## Danio rerio Sodium/potassium-transporting ATPase subunit beta (atp1b3b)

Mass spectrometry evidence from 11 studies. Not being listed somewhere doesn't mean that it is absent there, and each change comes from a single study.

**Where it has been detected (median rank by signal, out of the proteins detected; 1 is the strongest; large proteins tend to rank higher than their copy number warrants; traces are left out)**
• tectum and habenula; rank 120 of 720 (1 study)
• telencephalon; rank 130 of 700 (1 study)
• larva; rank 270 of 1300 (1 study)
• eye; rank 410 of 2700 (1 study)
• medulla oblongata; rank 220 of 580 (1 study)
• heart atrium; rank 360 of 830 (1 study)
• larval trunk; rank 1100 of 5700 (1 study)
• atrium; rank 2300 of 5300 (1 study)
• embryo; rank 2400 of 3800 (1 study)
• ventricle; rank 2800 of 5000 (1 study)
• sperm; rank 2800 of 4700 (1 study)
• PAC2 cells; rank 4400 of 6400 (1 study)

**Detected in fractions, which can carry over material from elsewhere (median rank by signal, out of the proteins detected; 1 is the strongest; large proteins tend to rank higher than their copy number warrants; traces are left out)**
• brain, myelin; rank 100 of 480 (1 study)
• retina photoreceptors, outer segments; rank 160 of 1000 (1 study)

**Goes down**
• zebrafish PAC2 embryonic cell line cultured cells | day 28 (late stationary phase) vs day 4 (early exponential phase) | 1.8x (n=3)
• zebrafish PAC2 embryonic cell line cultured cells | day 18 (early stationary phase) vs day 7 (mid-exponential phase) | 2.2x (n=3)

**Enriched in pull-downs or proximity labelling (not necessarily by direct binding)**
• BONCAT (DBCO-agarose click) pull-downs from whole zebrafish larvae | AHA-labeled (4 mM, 48 h) vs unlabeled control | 4.2x (n=3)